**Plasma proteome of 12-month-old female B10.D2(R101) mice (1 to 229 of 459)**

This is blood plasma from middle-aged female wild-type B10.D2(R101) mice, the control strain for a TCRα-transgenic line. The plasma was trypsin-digested directly, without removal of abundant proteins, and measured by label-free LC-MS/MS.

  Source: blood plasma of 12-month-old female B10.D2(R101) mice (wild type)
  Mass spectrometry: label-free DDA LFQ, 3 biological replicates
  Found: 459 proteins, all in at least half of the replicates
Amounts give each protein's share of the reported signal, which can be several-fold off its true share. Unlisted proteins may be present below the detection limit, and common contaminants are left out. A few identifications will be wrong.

rank	gene_name	accession	protein_name	abundance (%)	seen_in
1	Alb	P07724	Albumin	26	3/3
2	Tf	Q921I1	Serotransferrin	9.7	3/3
3	Pzp	Q61838	Pregnancy zone protein	6.1	3/3
4	Apoa1	Q00623	Apolipoprotein A-I	5.2	3/3
5	C3	P01027	Complement C3	4	3/3
6	Serpina1c	A0A0R4J0X5	Serine (or cysteine) peptidase inhibitor, clade A, member 1C	3.4	3/3
7	Hpx	Q91X72	Hemopexin	3.3	3/3
8	Fga	E9PV24	Fibrinogen alpha chain	2.3	3/3
9	Fgb	Q8K0E8	Fibrinogen beta chain	2.1	3/3
10	Hba	P01942	Hemoglobin subunit alpha	1.8	3/3
11	Fgg	Q3UER8	Fibrinogen gamma chain	1.6	3/3
12	Hbbt1	A8DUK4	Hemoglobin subunit beta-1	1.6	3/3
13	Serpina3k	A0A0R4J0I1	Serine (or cysteine) peptidase inhibitor, clade A, member 3K	1.4	3/3
14	Ces1c	P23953	Carboxylesterase 1C	1.4	3/3
15	Serpina1d	Q00897	Alpha-1-antitrypsin 1-4	1.4	3/3
16	Ttr	P07309	Transthyretin	1.3	3/3
17	Mug1	P28665	Murinoglobulin-1	1.2	3/3
18	Ahsg	P29699	Alpha-2-HS-glycoprotein	1.2	3/3
19	Ighg2a	P01864	Ig gamma-2A chain C region secreted form	1.2	3/3
20	Fn1	P11276	Fibronectin	1.2	3/3
21	Kng1	O08677	Kininogen-1	1.1	3/3
22	Igkc	A2NHM3	If kappa light chain	0.98	3/3
23	Hp	Q61646	Haptoglobin	0.82	3/3
24	Plg	P20918	Plasminogen	0.8	3/3
25	Ighg2b	P01867	Immunoglobulin heavy constant gamma 2B	0.77	3/3
26	Apoa4	P06728	Apolipoprotein A-IV	0.72	3/3
27	Igh-VJ558	Q99KA4	Igh protein	0.71	3/3
28	Ighm	P01872	Immunoglobulin heavy constant mu	0.7	3/3
29	Gc	P21614	Vitamin D-binding protein	0.67	3/3
30	Cfh	P06909	Complement factor H	0.66	3/3
31	Serpinc1	P32261	Antithrombin-III	0.6	3/3
32	Cp	G3X9T8	Ceruloplasmin	0.58	3/3
33	Itih4	A6X935	Inter alpha-trypsin inhibitor, heavy chain 4	0.58	3/3
34	Gsn	P13020	Gelsolin	0.47	3/3
35	Apob	E9Q414	Apolipoprotein B-100	0.46	3/3
36	Serpina1b	Q3KQQ4	Serpina1a protein	0.44	3/3
37	F2	P19221	Prothrombin	0.43	3/3
38	Apoa2	P09813	Apolipoprotein A-II	0.41	3/3
39	A1bg	Q19LI2	Alpha-1B-glycoprotein	0.39	3/3
40	Serpina6	Q06770	Corticosteroid-binding globulin	0.32	3/3
41	Cfb	P04186	Complement factor B	0.32	3/3
42	Apoe	P08226	Apolipoprotein E	0.31	3/3
43	Apoh	Q01339	Beta-2-glycoprotein 1	0.3	3/3
44	Serpinf2	Q61247	Alpha-2-antiplasmin	0.3	3/3
45	Inhca	Q9DBD0	Inhibitor of carbonic anhydrase	0.27	3/3
46	Afm	O89020	Afamin	0.23	3/3
47	Ighg3	P03987	Ig gamma-3 chain C region	0.22	3/3
48	Clu	Q06890	Clusterin	0.22	3/3
49	C5	P06684	Complement C5	0.2	3/3
50	C4b	P01029	Complement C4-B	0.19	3/3
51	Itih2	Q61703	Inter-alpha-trypsin inhibitor heavy chain H2	0.18	3/3
52	Serping1	P97290	Plasma protease C1 inhibitor	0.18	3/3
53	H2-Q10	P01898	H-2 class I histocompatibility antigen, Q10 alpha chain	0.18	3/3
54	Orm1	Q60590	Alpha-1-acid glycoprotein 1	0.18	3/3
55	Itih1	Q61702	Inter-alpha-trypsin inhibitor heavy chain H1	0.17	3/3
56	Apoc1	P34928	Apolipoprotein C-I	0.16	3/3
57	Fetub	Q9QXC1	Fetuin-B	0.16	3/3
58	Pon1	P52430	Serum paraoxonase/arylesterase 1	0.16	3/3
59	Hrg	Q9ESB3	Histidine-rich glycoprotein	0.14	3/3
60	Cfi	Q61129	Complement factor I	0.14	3/3
61	Vtn	P29788	Vitronectin	0.13	3/3
62	Cpn2	Q9DBB9	Carboxypeptidase N subunit 2	0.12	3/3
63	P06330	P06330	Ig heavy chain V region AC38 205.12	0.12	3/3
64	Gpld1	O70362	Phosphatidylinositol-glycan-specific phospholipase D	0.11	3/3
65	Cfd	P03953	Complement factor D	0.11	3/3
66	Apoc3	P33622	Apolipoprotein C-III	0.11	3/3
67	Itih3	Q61704	Inter-alpha-trypsin inhibitor heavy chain H3	0.098	3/3
68	Azgp1	Q64726	Zinc-alpha-2-glycoprotein	0.087	3/3
69	P01654	P01654	Ig kappa chain V-III region PC 2880/PC 1229	0.086	3/3
70	Cd5l	Q9QWK4	CD5 antigen-like	0.08	3/3
71	Serpina3n	G3X8T9	Serine (or cysteine) peptidase inhibitor, clade A, member 3N	0.077	3/3
72	Igkv6-13	A0A075B5N7	Immunoglobulin kappa variable 6-13	0.076	3/3
73	Ambp	Q07456	Protein AMBP	0.073	3/3
74	Klkb1	P26262	Plasma kallikrein	0.072	3/3
75	Jchain	P01592	Immunoglobulin J chain	0.066	3/3
76	Actb	P60710	Actin, cytoplasmic 1	0.063	3/3
77	LOC207685	P01843	Ig lambda-1 chain C region	0.063	3/3
78	Cpn1	Q9JJN5	Carboxypeptidase N catalytic chain	0.063	3/3
79	Serpind1	P49182	Heparin cofactor 2	0.062	3/3
80	Qsox1	Q8BND5	Sulfhydryl oxidase 1	0.059	3/3
81	F12	Q80YC5	Coagulation factor XII	0.058	3/3
82	Serpina3m	Q03734	Serine protease inhibitor A3M	0.054	3/3
83	F10	O88947	Coagulation factor X	0.049	3/3
84	Lrg1	Q91XL1	Leucine-rich HEV glycoprotein	0.048	3/3
85	Gpx3	P46412	Glutathione peroxidase 3	0.047	3/3
86	Serpina10	Q8R121	Protein Z-dependent protease inhibitor	0.046	3/3
87	Cfhr2	Q8R0I8	BC026782 protein	0.045	3/3
88	Lifr	P42703	Leukemia inhibitory factor receptor	0.045	3/3
89	Igfals	P70389	Insulin-like growth factor-binding protein complex acid labile subunit	0.042	3/3
90	Kng2	Q6S9I0	Kininogen 2	0.041	3/3
91	Serpina1a	P07758	Alpha-1-antitrypsin 1-1	0.041	3/3
92	Mbl2	P41317	Mannose-binding protein C	0.04	3/3
93	Lum	P51885	Lumican	0.04	3/3
94	Mup14	A2CEK7	Major urinary protein 12	0.04	3/3
95	Agt	P11859	Angiotensinogen	0.038	3/3
96	A2IXM7	A2IXM7	Anti-CD30 moab Ki-4 scFv	0.038	3/3
97	Iglc2	P01844	Ig lambda-2 chain C region	0.037	3/3
98	Apod	P51910	Apolipoprotein D	0.036	3/3
99	P01647	P01647	Ig kappa chain V-V region HP 124E1	0.036	3/3
100	Egfr	Q01279	Epidermal growth factor receptor	0.035	3/3
101	F13a1	Q8BH61	Coagulation factor XIII A chain	0.033	3/3
102	Ecm1	Q61508	Extracellular matrix protein 1	0.032	3/3
103	Igkv9-124	A0A075B5K2	Immunoglobulin kappa chain variable 9-124	0.032	3/3
104	Igkv1-135	A0A0B4J1H7	Immunoglobulin kappa variable 1-135	0.031	3/3
105	Obp1a	Q9D3H2	Odorant-binding protein 1a	0.031	3/3
106	C1s1	Q8CG14	Complement C1s-1 subcomponent	0.03	3/3
107	Cpb2	Q9JHH6	Carboxypeptidase B2	0.03	3/3
108	C8a	Q8K182	Complement component C8 alpha chain	0.029	3/3
109	Adipoq	Q60994	Adiponectin	0.029	3/3
110	F13b	Q07968	Coagulation factor XIII B chain	0.028	3/3
111	C9	P06683	Complement component C9	0.028	3/3
112	Fcgbp	E9Q9C6	Mucin-2	0.028	3/3
113	C8b	Q8BH35	Complement component C8 beta chain	0.028	3/3
114	Ces1b	D3Z5G7	Carboxylic ester hydrolase	0.028	3/3
115	Cfp	P11680	Properdin	0.027	3/3
116	Ighv14-2	A0A075B5R7	Immunoglobulin heavy variable 14-2	0.026	3/3
117	Il1rap	Q61730	Interleukin-1 receptor accessory protein	0.025	3/3
118	Mgam	B5THE2	Sucrase-isomaltase, intestinal	0.025	3/3
119	Igkv6-15	A0A140T8M5	Immunoglobulin kappa variable 6-15	0.025	3/3
120	Serpina1e	Q00898	Alpha-1-antitrypsin 1-5	0.025	3/3
121	Saa4	P31532	Serum amyloid A-4 protein	0.025	3/3
122	C4bpa	P08607	C4b-binding protein	0.025	3/3
123	Pglyrp2	Q8VCS0	N-acetylmuramoyl-L-alanine amidase	0.024	3/3
124	Selenop	P70274	Selenoprotein P	0.024	3/3
125	B2m	P01887	Beta-2-microglobulin	0.024	3/3
126	F5	O88783	Coagulation factor V	0.024	3/3
127	Igh	I6L985	Igh protein	0.022	3/3
128	Thbs1	P35441	Thrombospondin-1	0.022	3/3
129	Mbl1	P39039	Mannose-binding protein A	0.021	3/3
130	Igkv5-39	A0A075B5M7	Immunoglobulin kappa variable 5-39	0.021	3/3
131	Igkv5-48	P01642	Immunoglobulin kappa variable 5-48	0.021	3/3
132	Cfhr4	E9Q8B5	Complement factor H-related 4	0.02	3/3
133	Rbp4	Q00724	Retinol-binding protein 4	0.02	3/3
134	C1ra/C1rb	Q8CG16	Complement C1r-A subcomponent	0.019	3/3
135	Hgfac	Q9R098	Hepatocyte growth factor activator serine protease	0.019	3/3
136	Igkv4-59	P04944	Ig kappa chain V-VI region NQ5-78.2.6	0.019	3/3
137	Pltp	P55065	Phospholipid transfer protein	0.019	3/3
138	Ighv1-11	A0A0A6YWI9	Immunoglobulin heavy variable V1-11	0.019	3/3
139	Igkv4-55	A0A0B4J1I9	Immunoglobulin kappa variable 4-55	0.018	3/3
140	Apom	Q9Z1R3	Apolipoprotein M	0.018	3/3
141	Lcat	P16301	Phosphatidylcholine-sterol acyltransferase	0.018	3/3
142	CP1-10VL	B5UB63	CP1-10 light chain variable region	0.017	3/3
143	Ighv7-1	P01790	Ig heavy chain V region M511	0.016	3/3
144	C8g	Q8VCG4	Complement component C8 gamma chain	0.016	3/3
145	Masp2	Q91WP0	Mannan-binding lectin serine protease 2	0.016	3/3
146	scFv 6H8	Q7TQM2	ScFv 6H8 protein	0.015	3/3
147	Ca2	P00920	Carbonic anhydrase 2	0.015	3/3
148	A2NW55	A2NW55	E8 variable heavy chain	0.015	3/3
149	Serpinf1	P97298	Pigment epithelium-derived factor	0.015	3/3
150	Ighv1-18	A0A0A6YXN4	Immunoglobulin heavy variable V1-18	0.015	3/3
151	Igkv4-57	A0A0A6YYE7	Immunoglobulin kappa variable 4-57	0.015	3/3
152	Igkv12-44	A0A140T8M2	Immunoglobulin kappa variable 12-44	0.015	3/3
153	AI182371	Q505K6	AI182371 protein	0.014	3/3
154	Igk	I6L978	Igk protein	0.014	3/3
155	Q7TS98	Q7TS98	Anti-colorectal carcinoma light chain	0.014	3/3
156	Igkv9-120	P01639	Immunoglobulin kappa chain variable 9-120	0.014	3/3
157	Orm2	P07361	Alpha-1-acid glycoprotein 2	0.014	3/3
158	Q5XFY8	Q5XFY8	Ig-like domain-containing protein	0.014	3/3
159	Fbln1	Q08879	Fibulin-1	0.013	3/3
160	Ighv9-1	A0A075B5S1	Immunoglobulin heavy variable 9-1	0.013	3/3
161	Apoc2	Q05020	Apolipoprotein C-II	0.013	3/3
162	Apcs	P12246	Serum amyloid P-component	0.013	3/3
163	Igkv12-41	P01635	Immunoglobulin kappa chain variable 12-41	0.012	3/3
164	Obp1b	A2AEP0	Odorant-binding protein 1b	0.012	3/3
165	Tcn2	O88968	Transcobalamin-2	0.012	3/3
166	Efemp1	Q8BPB5	EGF-containing fibulin-like extracellular matrix protein 1	0.012	3/3
167	Psmb8	P28063	Proteasome subunit beta type-8	0.012	3/3
168	Dnah8	Q91XQ0	Dynein axonemal heavy chain 8	0.012	2/3
169	Masp1	P98064	Mannan-binding lectin serine protease 1	0.012	3/3
170	Ighv4-1	A0A075B5R5	Immunoglobulin heavy variable 4-1	0.011	3/3
171	Pf4	Q9Z126	Platelet factor 4	0.011	3/3
172	Ighv1-78	A0A075B674	Immunoglobulin heavy variable 1-78	0.011	3/3
173	Bche	Q03311	Cholinesterase	0.01	3/3
174	C7	D3YXF5	Complement component C7	0.01	3/3
175	Igkv4-58	P01680	Ig kappa chain V-IV region S107B	0.01	3/3
176	Ighv9-3	A0A0B4J1J5	Immunoglobulin heavy variable V9-3	0.01	3/3
177	Ppbp	Q9EQI5	Chemokine subfamily B Cys-X-Cys	0.01	3/3
178	Apon	G3X9D6	Apolipoprotein N	0.01	3/3
179	Gp1ba	O35930	Platelet glycoprotein Ib alpha chain	0.0098	3/3
180	Igkv2-137	P01630	Ig kappa chain V-II region 7S34.1	0.0098	3/3
181	C6	E9Q6D8	Complement component C6	0.0097	3/3
182	Ighv5-16	A0A075B5R0	Immunoglobulin heavy variable 5-16	0.0095	3/3
183	Gm5938	A2AEN9	Predicted gene 5938	0.0093	3/3
184	Ighv1-22	A0A075B5U7	Immunoglobulin heavy variable 1-22	0.0087	3/3
185	Cpq	Q9WVJ3	Carboxypeptidase Q	0.0085	3/3
186	P01725	P01725	Ig lambda-1 chain V region S178	0.0085	3/3
187	Igkv16-104	A0A0B4J1I1	Immunoglobulin kappa variable 16-104	0.0084	3/3
188	C1qb	P14106	Complement C1q subcomponent subunit B	0.0083	3/3
189	Postn	Q62009	Periostin	0.0081	3/3
190	Serpina7	P61939	Thyroxine-binding globulin	0.008	3/3
191	Csf1r	P09581	Macrophage colony-stimulating factor 1 receptor	0.0079	3/3
192	C1qc	Q02105	Complement C1q subcomponent subunit C	0.0078	3/3
193	Igkv4-63	A0A075B5M1	Immunoglobulin kappa variable 4-63	0.0078	3/3
194	Gm20730	P01629	Ig kappa chain V-II region 2S1.3	0.0077	3/3
195	Pkm	P52480	Pyruvate kinase PKM	0.0076	3/3
196	Pi16	Q9ET66	Peptidase inhibitor 16	0.0075	3/3
197	Igkv4-53	A0A075B677	Immunoglobulin kappa variable 4-53	0.0071	3/3
198	Gsr	P47791	Glutathione reductase, mitochondrial	0.007	2/3
199	C1qa	P98086	Complement C1q subcomponent subunit A	0.0069	3/3
200	Igkv17-127	A0A075B5J9	Immunoglobulin kappa variable 17-127	0.0069	3/3
201	Ctsb	P10605	Cathepsin B	0.0068	3/3
202	Scgb2b2	Q6UGQ3	Secretoglobin family 2B member 2	0.0068	3/3
203	Crp	P14847	C-reactive protein	0.0065	3/3
204	Amy1	P00687	Alpha-amylase 1	0.0065	3/3
205	Fcn1	O70165	Ficolin-1	0.0065	3/3
206	Proz	Q9CQW3	Vitamin K-dependent protein Z	0.0065	3/3
207	Igkv4-70	Q8VDD0	Anti-MOG Z12 variable light chain	0.0064	3/3
208	Igkv8-27	A0A075B5N4	Immunoglobulin kappa chain variable 8-27	0.0062	3/3
209	Lcp1	Q61233	Plastin-2	0.0062	3/3
210	Proc	P33587	Vitamin K-dependent protein C	0.0061	3/3
211	Ighv1-81	A0A075B5Y4	Immunoglobulin heavy variable 1-81	0.0061	3/3
212	Gapdh	P16858	Glyceraldehyde-3-phosphate dehydrogenase	0.0061	3/3
213	Ighv14-1	A0A075B5R4	Immunoglobulin heavy variable 14-1	0.0061	3/3
214	Igh	Q8K172		0.006	3/3
215	Ighv1-62-2	A0A075B680	Immunoglobulin heavy variable 1-62-2	0.0059	3/3
216	Fasn	P19096	Fatty acid synthase	0.0057	3/3
217	Q920E9	Q920E9	Pterin-mimicking anti-idiotope kappa chain variable region	0.0057	3/3
218	X5J4H8	X5J4H8	IgG1 heavy chain VDJ region	0.0054	3/3
219	Ighv1-15	A0A0A6YXA5	Immunoglobulin heavy variable 1-15	0.0054	3/3
220	Btd	Q8CIF4	Biotinidase	0.0054	3/3
221	C4a	A0AAQ4VMX2	Complement C4-A	0.0052	3/3
222	P01665	P01665	Ig kappa chain V-III region PC 7043	0.0052	3/3
223	Aldoa	P05064	Fructose-bisphosphate aldolase A	0.0051	3/3
224	Gsto1	O09131	Glutathione S-transferase omega-1	0.0051	3/3
225	Mb	P04247	Myoglobin	0.0051	3/3
226	IGHE	P06336	Immunoglobulin heavy constant epsilon	0.005	3/3
227	Igkv12-89	A0A0G2JGW8	Immunoglobulin kappa chain variable 12-89	0.005	3/3
228	C2	P21180	Complement C2	0.005	3/3
229	Tgfbi	P82198	Transforming growth factor-beta-induced protein ig-h3	0.0049	3/3

The list is dominated by albumin, serotransferrin, pregnancy zone protein, apolipoprotein A-I and complement C3. Alpha-1B-glycoprotein is among the more abundant proteins here; in mice it has been described as female-specific and rising with age. Hemoglobin chains rank fairly high, which points to some red cell material in the plasma.